== Sus scrofa XP_003360037.3 (protein-glutamine gamma-glutamyltransferase 2) ==

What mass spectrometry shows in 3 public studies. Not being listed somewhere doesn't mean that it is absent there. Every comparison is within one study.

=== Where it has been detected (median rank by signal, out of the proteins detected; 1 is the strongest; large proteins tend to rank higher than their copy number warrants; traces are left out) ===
- heart [#140 of 1300 (2 studies, 120 to 160)]
- skeletal muscle [#330 of 1800 (2 studies, 260 to 410)]
- skeletal muscle (thigh) [#440 of 1700 (1 study)]
- skeletal muscle (upper arm) [#460 of 1600 (1 study)]
- maxillary alveolar bone [#270 of 430 (1 study)]

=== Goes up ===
- skeletal muscle of domestic pigs; DMD exon 52 deletion vs wild type, younger than 1 week: 1.5× (n=4)
- skeletal muscle of domestic pigs; DMD exon 52 deletion vs wild type, 4 months old: 49× (n=4)